# POSF21 – Probable transcription factor PosF21 in Arabidopsis thaliana

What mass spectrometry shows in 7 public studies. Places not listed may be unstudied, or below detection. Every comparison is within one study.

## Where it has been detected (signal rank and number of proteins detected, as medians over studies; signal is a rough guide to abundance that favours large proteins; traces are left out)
whole plant [no. 3700 of 8500 (2 studies, 3000 to 4500)]
seedling [no. 3500 of 6200 (4 studies, 2900 to 4200)]

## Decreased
Arabidopsis thaliana cell suspension cultures; light-grown vs dark-grown: quantified only in dark (n=4)
Arabidopsis thaliana plants; carbon starvation vs control with carbon, in atg5 knockout: 3.9× (n=4)
Arabidopsis thaliana plants; carbon starvation vs control with carbon, in atg7 knockout: 3.5× (n=4)